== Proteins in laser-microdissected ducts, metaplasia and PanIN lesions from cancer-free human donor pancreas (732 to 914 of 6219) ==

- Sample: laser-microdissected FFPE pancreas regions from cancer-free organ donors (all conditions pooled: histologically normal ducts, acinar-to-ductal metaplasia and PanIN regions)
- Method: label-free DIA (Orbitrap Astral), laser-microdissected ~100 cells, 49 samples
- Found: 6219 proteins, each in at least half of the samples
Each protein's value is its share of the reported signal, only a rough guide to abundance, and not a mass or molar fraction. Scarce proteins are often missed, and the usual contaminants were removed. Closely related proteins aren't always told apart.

732. Electrogenic sodium bicarbonate cotransporter 1 (SLC4A4) [Q9Y6R1]; 230 ppm
733. Chymotrypsin-like elastase family member 2A (CELA2A) [P08217]; 230 ppm, detected in 44 of 49
734. Cytochrome c oxidase subunit NDUFA4 (NDUFA4) [O00483]; 230 ppm
735. KH domain-containing, RNA-binding, signal transduction-associated protein 1 (KHDRBS1) [Q07666]; 230 ppm
736. Diablo IAP-binding mitochondrial protein (DIABLO) [Q9NR28]; 230 ppm
737. Electrogenic aspartate/glutamate antiporter SLC25A13, mitochondrial (SLC25A13) [Q9UJS0]; 230 ppm
738. Splicing factor 3A subunit 1 (SF3A1) [Q15459]; 230 ppm
739. 28 kDa heat- and acid-stable phosphoprotein (PDAP1) [Q13442]; 230 ppm
740. Heterogeneous nuclear ribonucleoprotein A0 (HNRNPA0) [Q13151]; 230 ppm
741. Inorganic pyrophosphatase 2, mitochondrial (PPA2) [Q9H2U2]; 230 ppm
742. Adenosine 5'-monophosphoramidase HINT2 (HINT2) [Q9BX68]; 230 ppm
743. Ubiquitin-like protein NEDD8 (NEDD8) [Q15843]; 220 ppm
744. Villin-1 (VIL1) [P09327]; 220 ppm
745. ATP-dependent 6-phosphofructokinase, liver type (PFKL) [P17858]; 220 ppm
746. GTPase NRas (NRAS) [P01111]; 220 ppm
747. Haloacid dehalogenase-like hydrolase domain-containing 5 (HDHD5) [Q9BXW7]; 220 ppm
748. Retinol dehydrogenase 11 (RDH11) [Q8TC12]; 220 ppm
749. Mitochondrial carrier homolog 2 (MTCH2) [Q9Y6C9]; 220 ppm
750. Creatine kinase B-type (CKB) [P12277]; 220 ppm, detected in 48 of 49
751. Small ribosomal subunit protein uS12 (RPS23) [P62266]; 220 ppm
752. Twinfilin-1 (TWF1) [Q12792]; 220 ppm
753. 3-hydroxyisobutyryl-CoA hydrolase, mitochondrial (HIBCH) [Q6NVY1]; 220 ppm
754. Protein transport protein Sec61 subunit beta (SEC61B) [P60468]; 220 ppm
755. Proteasome subunit alpha type-3 (PSMA3) [P25788]; 220 ppm
756. Actin-related protein 2/3 complex subunit 5-like protein (ARPC5L) [Q9BPX5]; 220 ppm
757. Aldehyde dehydrogenase X, mitochondrial (ALDH1B1) [P30837]; 220 ppm
758. Galectin-1 (LGALS1) [P09382]; 220 ppm
759. Nucleolar transcription factor 1 (UBTF) [P17480]; 220 ppm
760. Septin-7 (SEPTIN7) [Q16181]; 220 ppm
761. 2-oxoglutarate dehydrogenase complex component E1 (OGDH) [Q02218]; 220 ppm
762. Moesin (MSN) [P26038]; 220 ppm
763. Glycerol-3-phosphate dehydrogenase, mitochondrial (GPD2) [P43304]; 220 ppm
764. Apoptosis-inducing factor 1, mitochondrial (AIFM1) [O95831]; 220 ppm
765. Rab3 GTPase-activating protein catalytic subunit (RAB3GAP1) [Q15042]; 220 ppm
766. cAMP-dependent protein kinase type II-alpha regulatory subunit (PRKAR2A) [P13861]; 220 ppm
767. Pterin-4-alpha-carbinolamine dehydratase (PCBD1) [P61457]; 220 ppm
768. Calcium-activated chloride channel regulator 1 (CLCA1) [A8K7I4]; 220 ppm, detected in 43 of 49
769. 2',3'-cyclic-nucleotide 3'-phosphodiesterase (CNP) [P09543]; 220 ppm
770. Nuclear mitotic apparatus protein 1 (NUMA1) [Q14980]; 220 ppm
771. RuvB-like 1 (RUVBL1) [Q9Y265]; 220 ppm
772. 14-3-3 protein theta (YWHAQ) [P27348]; 220 ppm
773. NADH dehydrogenase [ubiquinone] flavoprotein 1, mitochondrial (NDUFV1) [P49821]; 220 ppm
774. Farnesyl pyrophosphate synthase (FDPS) [P14324]; 220 ppm
775. Protein transport protein Sec31A (SEC31A) [O94979]; 220 ppm
776. Kinesin-1 heavy chain (KIF5B) [P33176]; 220 ppm
777. Serine hydroxymethyltransferase, cytosolic (SHMT1) [P34896]; 220 ppm
778. Ubiquitin-fold modifier 1 (UFM1) [P61960]; 220 ppm
779. Septin-2 (SEPTIN2) [Q15019]; 220 ppm
780. RNA-splicing ligase RtcB homolog (RTCB) [Q9Y3I0]; 220 ppm
781. Glutathione S-transferase Mu 3 (GSTM3) [P21266]; 210 ppm
782. Proteasome subunit alpha type-2 (PSMA2) [P25787]; 210 ppm
783. Small ubiquitin-related modifier 2 (SUMO2) [P61956]; 210 ppm
784. Serine/arginine repetitive matrix protein 2 (SRRM2) [Q9UQ35]; 210 ppm
785. Bifunctional glutamate/proline--tRNA ligase (EPRS1) [P07814]; 210 ppm
786. Large ribosomal subunit protein eL28 (RPL28) [P46779]; 210 ppm
787. Collagen alpha-2(VI) chain (COL6A2) [P12110]; 210 ppm, detected in 47 of 49
788. Disintegrin and metalloproteinase domain-containing protein 10 (ADAM10) [O14672]; 210 ppm
789. Mitochondrial fission 1 protein (FIS1) [Q9Y3D6]; 210 ppm
790. Lysosomal alpha-glucosidase (GAA) [P10253]; 210 ppm
791. Adenylate kinase isoenzyme 1 (AK1) [P00568]; 210 ppm
792. Isoaspartyl peptidase/L-asparaginase (ASRGL1) [Q7L266]; 210 ppm, detected in 44 of 49
793. NAD(P)H-hydrate epimerase (NAXE) [Q8NCW5]; 210 ppm
794. ADP-ribosylation factor 5 (ARF5) [P84085]; 210 ppm
795. Nuclear ubiquitous casein and cyclin-dependent kinase substrate 1 (NUCKS1) [Q9H1E3]; 210 ppm
796. Thioredoxin-related transmembrane protein 1 (TMX1) [Q9H3N1]; 210 ppm
797. Carboxypeptidase Q (CPQ) [Q9Y646]; 210 ppm
798. Pre-mRNA-processing-splicing factor 8 (PRPF8) [Q6P2Q9]; 210 ppm
799. Acetyl-CoA acetyltransferase, mitochondrial (ACAT1) [P24752]; 210 ppm
800. Microtubule-associated protein 4 (MAP4) [P27816]; 210 ppm
801. Tumor-associated calcium signal transducer 2 (TACSTD2) [P09758]; 210 ppm
802. Non-selective voltage-gated ion channel VDAC3 (VDAC3) [Q9Y277]; 210 ppm
803. Small COPII coat GTPase SAR1A (SAR1A) [Q9NR31]; 210 ppm
804. Mitochondrial-processing peptidase subunit beta (PMPCB) [O75439]; 210 ppm
805. Epoxide hydrolase 1 (EPHX1) [P07099]; 210 ppm
806. ADP/ATP translocase 3 (SLC25A6) [P12236]; 210 ppm
807. U2 snRNP-associated SURP motif-containing protein (U2SURP) [O15042]; 210 ppm
808. Vacuolar protein sorting-associated protein 4B (VPS4B) [O75351]; 210 ppm
809. SERPINE1 mRNA-binding protein 1 (SERBP1) [Q8NC51]; 210 ppm
810. DNA topoisomerase 1 (TOP1) [P11387]; 210 ppm
811. 26S proteasome regulatory subunit 6A (PSMC3) [P17980]; 210 ppm
812. Histone-binding protein RBBP4 (RBBP4) [Q09028]; 210 ppm
813. AP-2 complex subunit beta (AP2B1) [P63010]; 210 ppm
814. Leucine-rich repeat-containing protein 47 (LRRC47) [Q8N1G4]; 210 ppm
815. Inosine-5'-monophosphate dehydrogenase 2 (IMPDH2) [P12268]; 210 ppm
816. PDZ and LIM domain protein 5 (PDLIM5) [Q96HC4]; 200 ppm
817. Propionyl-CoA carboxylase beta chain, mitochondrial (PCCB) [P05166]; 200 ppm
818. Unconventional myosin-Id (MYO1D) [O94832]; 200 ppm
819. NADH dehydrogenase [ubiquinone] iron-sulfur protein 2, mitochondrial (NDUFS2) [O75306]; 200 ppm
820. Gamma-adducin (ADD3) [Q9UEY8]; 200 ppm
821. Scinderin (SCIN) [Q9Y6U3]; 200 ppm
822. Bcl-2-associated transcription factor 1 (BCLAF1) [Q9NYF8]; 200 ppm
823. Protein THEM6 (THEM6) [Q8WUY1]; 200 ppm
824. Propionyl-CoA carboxylase alpha chain, mitochondrial (PCCA) [P05165]; 200 ppm
825. Omega-amidase NIT2 (NIT2) [Q9NQR4]; 200 ppm
826. 14-3-3 protein sigma (SFN) [P31947]; 200 ppm, detected in 48 of 49
827. Nucleolar and coiled-body phosphoprotein 1 (NOLC1) [Q14978]; 200 ppm
828. Serine/arginine-rich splicing factor 9 (SRSF9) [Q13242]; 200 ppm
829. Tumor protein D54 (TPD52L2) [O43399]; 200 ppm
830. Small COPII coat GTPase SAR1B (SAR1B) [Q9Y6B6]; 200 ppm
831. Protein FAM3B (FAM3B) [P58499]; 200 ppm
832. Protein POF1B (POF1B) [Q8WVV4]; 200 ppm
833. Dihydrolipoyllysine-residue acetyltransferase component of pyruvate dehydrogenase complex, mitochondrial (DLAT) [P10515]; 200 ppm
834. Mucin-1 (MUC1) [P15941]; 200 ppm
835. E3 UFM1-protein ligase 1 (UFL1) [O94874]; 200 ppm
836. C-Jun-amino-terminal kinase-interacting protein 4 (SPAG9) [O60271]; 200 ppm
837. Splicing factor 1 (SF1) [Q15637]; 200 ppm
838. Hydroxymethylglutaryl-CoA lyase, mitochondrial (HMGCL) [P35914]; 200 ppm
839. Short-chain specific acyl-CoA dehydrogenase, mitochondrial (ACADS) [P16219]; 200 ppm
840. Clathrin light chain A (CLTA) [P09496]; 200 ppm
841. C-1-tetrahydrofolate synthase, cytoplasmic (MTHFD1) [P11586]; 200 ppm
842. Alpha-endosulfine (ENSA) [O43768]; 200 ppm
843. Thyroid hormone receptor-associated protein 3 (THRAP3) [Q9Y2W1]; 200 ppm
844. Serine/threonine-protein phosphatase PP1-beta catalytic subunit (PPP1CB) [P62140]; 200 ppm
845. Vigilin (HDLBP) [Q00341]; 200 ppm
846. Erlin-2 (ERLIN2) [O94905]; 200 ppm
847. Mannose-1-phosphate guanylyltransferase catalytic subunit beta (GMPPB) [Q9Y5P6]; 200 ppm
848. C-terminal-binding protein 1 (CTBP1) [Q13363]; 200 ppm
849. Phosphoacetylglucosamine mutase (PGM3) [O95394]; 200 ppm
850. Cathepsin B (CTSB) [P07858]; 200 ppm
851. Cytoplasmic aconitate hydratase (ACO1) [P21399]; 200 ppm
852. Protein SCO1 homolog, mitochondrial (SCO1) [O75880]; 200 ppm
853. Syntaxin-7 (STX7) [O15400]; 200 ppm
854. ERO1-like protein alpha (ERO1A) [Q96HE7]; 200 ppm
855. Histidine--tRNA ligase, cytoplasmic (HARS1) [P12081]; 200 ppm
856. Ethylmalonyl-CoA decarboxylase (ECHDC1) [Q9NTX5]; 200 ppm
857. Cytochrome c oxidase subunit 6B1 (COX6B1) [P14854]; 200 ppm
858. Dolichyl-diphosphooligosaccharide--protein glycosyltransferase subunit MAGT1 (MAGT1) [Q9H0U3]; 190 ppm
859. Unconventional myosin-Ib (MYO1B) [O43795]; 190 ppm
860. S-adenosylhomocysteine hydrolase-like protein 1 (AHCYL1) [O43865]; 190 ppm
861. Purine nucleoside phosphorylase (PNP) [P00491]; 190 ppm
862. CDGSH iron-sulfur domain-containing protein 2 (CISD2) [Q8N5K1]; 190 ppm
863. Eukaryotic translation initiation factor 3 subunit H (EIF3H) [O15372]; 190 ppm
864. Probable ATP-dependent RNA helicase DDX5 (DDX5) [P17844]; 190 ppm
865. Protein S100-A4 (S100A4) [P26447]; 190 ppm
866. Membrane-associated progesterone receptor component 2 (PGRMC2) [O15173]; 190 ppm
867. NADH dehydrogenase [ubiquinone] 1 alpha subcomplex subunit 6 (NDUFA6) [P56556]; 190 ppm
868. Epidermal growth factor receptor kinase substrate 8-like protein 2 (EPS8L2) [Q9H6S3]; 190 ppm
869. S-formylglutathione hydrolase (ESD) [P10768]; 190 ppm
870. Stomatin-like protein 2, mitochondrial (STOML2) [Q9UJZ1]; 190 ppm
871. General vesicular transport factor p115 (USO1) [O60763]; 190 ppm
872. Protein NDRG2 (NDRG2) [Q9UN36]; 190 ppm
873. Pleckstrin homology domain-containing family A member 6 (PLEKHA6) [Q9Y2H5]; 190 ppm
874. MARCKS-related protein (MARCKSL1) [P49006]; 190 ppm
875. RNA-binding protein 3 (RBM3) [P98179]; 190 ppm
876. Plakophilin-2 (PKP2) [Q99959]; 190 ppm
877. Aspartyl aminopeptidase (DNPEP) [Q9ULA0]; 190 ppm
878. Ornithine transcarbamylase, mitochondrial (OTC) [P00480]; 190 ppm, detected in 46 of 49
879. UDP-glucose:glycoprotein glucosyltransferase 1 (UGGT1) [Q9NYU2]; 190 ppm
880. Thiol S-methyltransferase TMT1A (TMT1A) [Q9H8H3]; 190 ppm
881. Hsp90 co-chaperone Cdc37 (CDC37) [Q16543]; 190 ppm
882. Filamin-A (FLNA) [P21333]; 190 ppm, detected in 48 of 49
883. Arginine--tRNA ligase, cytoplasmic (RARS1) [P54136]; 190 ppm
884. Heterogeneous nuclear ribonucleoprotein Q (SYNCRIP) [O60506]; 190 ppm
885. U6 snRNA-associated Sm-like protein LSm6 (LSM6) [P62312]; 190 ppm
886. Dolichyl-diphosphooligosaccharide--protein glycosyltransferase subunit STT3B (STT3B) [Q8TCJ2]; 190 ppm
887. Immunoglobulin heavy constant gamma 1 (IGHG1) [P01857]; 190 ppm
888. Apoptotic chromatin condensation inducer in the nucleus (ACIN1) [Q9UKV3]; 190 ppm
889. Protein flightless-1 homolog (FLII) [Q13045]; 190 ppm
890. NADH-cytochrome b5 reductase 1 (CYB5R1) [Q9UHQ9]; 190 ppm
891. SH3 domain-binding glutamic acid-rich-like protein 2 (SH3BGRL2) [Q9UJC5]; 190 ppm
892. Cytochrome c1, heme protein, mitochondrial (CYC1) [P08574]; 190 ppm
893. Nucleolysin TIAR (TIAL1) [Q01085]; 190 ppm
894. U6 snRNA-associated Sm-like protein LSm2 (LSM2) [Q9Y333]; 190 ppm
895. Cytochrome b-c1 complex subunit 7 (UQCRB) [P14927]; 190 ppm
896. Pyruvate dehydrogenase E1 component subunit beta, mitochondrial (PDHB) [P11177]; 190 ppm
897. 3-hydroxyisobutyrate dehydrogenase, mitochondrial (HIBADH) [P31937]; 190 ppm
898. Syndecan-1 (SDC1) [P18827]; 190 ppm
899. Ras-related protein Rab-14 (RAB14) [P61106]; 190 ppm
900. Mitotic checkpoint protein BUB3 (BUB3) [O43684]; 190 ppm
901. Enoyl-CoA hydratase domain-containing protein 2, mitochondrial (ECHDC2) [Q86YB7]; 190 ppm
902. Aminopeptidase N (ANPEP) [P15144]; 190 ppm, detected in 46 of 49
903. Glutathione S-transferase theta-1 (GSTT1) [P30711]; 190 ppm, detected in 46 of 49
904. Flavin reductase (NADPH) (BLVRB) [P30043]; 190 ppm
905. Mitogen-activated protein kinase 3 (MAPK3) [P27361]; 190 ppm
906. RuvB-like 2 (RUVBL2) [Q9Y230]; 190 ppm
907. Pyridoxal kinase (PDXK) [O00764]; 190 ppm
908. Prosaposin (PSAP) [P07602]; 190 ppm
909. Cell division cycle and apoptosis regulator protein 1 (CCAR1) [Q8IX12]; 190 ppm
910. Very-long-chain 3-oxoacyl-CoA reductase (HSD17B12) [Q53GQ0]; 190 ppm
911. Transmembrane 9 superfamily member 4 (TM9SF4) [Q92544]; 190 ppm
912. Proto-oncogene tyrosine-protein kinase Src (SRC) [P12931]; 180 ppm
913. 26S proteasome non-ATPase regulatory subunit 1 (PSMD1) [Q99460]; 180 ppm
914. Adenosylhomocysteinase 3 (AHCYL2) [Q96HN2]; 180 ppm